**dph5, Diphthine methyl ester synthase, Schizosaccharomyces pombe**

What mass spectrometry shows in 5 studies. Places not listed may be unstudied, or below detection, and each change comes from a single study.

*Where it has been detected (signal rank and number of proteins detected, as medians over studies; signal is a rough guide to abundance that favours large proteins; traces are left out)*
• cultured cells: #940 of 2400 (3 studies, 930 to 1600)

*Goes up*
• phosphate starvation for 12 h vs phosphate-replete medium [culture medium of Schizosaccharomyces pombe cells grown in defined synthetic medium for 12 h]: 4.7× (n=3)

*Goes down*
• phosphate-free medium for 12 h vs before starvation [Schizosaccharomyces pombe whole-cell lysates]: 1.3×
• phosphate-free medium for 24 h vs before starvation [Schizosaccharomyces pombe whole-cell lysates]: 1.4×